Pseudomonas aeruginosa xcpQ – Secretin XcpQ

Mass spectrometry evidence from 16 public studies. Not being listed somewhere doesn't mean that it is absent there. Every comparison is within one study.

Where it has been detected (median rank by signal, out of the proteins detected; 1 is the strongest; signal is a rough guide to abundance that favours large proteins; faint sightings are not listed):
cultured cells [no. 810 of 2800 (15 studies, middle half 710 to 1300)]
pellicle biofilm [no. 1000 of 1800 (1 study)]
cultured cells (Pseudomonas aeruginosa with Pseudomonas phage phiKZ) [no. 1400 of 3000 (2 studies, 1300 to 1400)]
intracellular in epithelial cells (Pseudomonas aeruginosa with Homo sapiens) [no. 2400 of 4200 (1 study)]

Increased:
Pseudomonas aeruginosa clinical isolate LESB58 grown in cation-adjusted Mueller-Hinton broth; carbenicillin (4 h) vs untreated 4 h control: 2.1× (n=4)